**Cavia porcellus NADH dehydrogenase [ubiquinone] 1 alpha subcomplex subunit 10, mitochondrial (NDUFA10) [H0VG68]**

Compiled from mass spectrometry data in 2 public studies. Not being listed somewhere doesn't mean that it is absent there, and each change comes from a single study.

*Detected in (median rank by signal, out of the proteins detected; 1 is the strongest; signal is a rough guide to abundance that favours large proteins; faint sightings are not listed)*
* choroid  rank 830 of 6700 (1 study)
* sclera  rank 820 of 6100 (1 study)
* retina  rank 890 of 6600 (1 study)
* cochlea  rank 510 of 1300 (1 study)